LYRM7 – LYR motif containing 7 in Equus caballus

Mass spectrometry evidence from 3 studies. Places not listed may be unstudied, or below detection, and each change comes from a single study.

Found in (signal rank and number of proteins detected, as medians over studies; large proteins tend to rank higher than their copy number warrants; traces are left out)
- left atrium	#590 of 3100 (3 studies, 380 to 1300)
- left ventricle	#870 of 3600 (2 studies, 420 to 1300)
- right atrium	#1100 of 3900 (2 studies, 480 to 1700)
- right ventricle	#1500 of 4600 (1 study)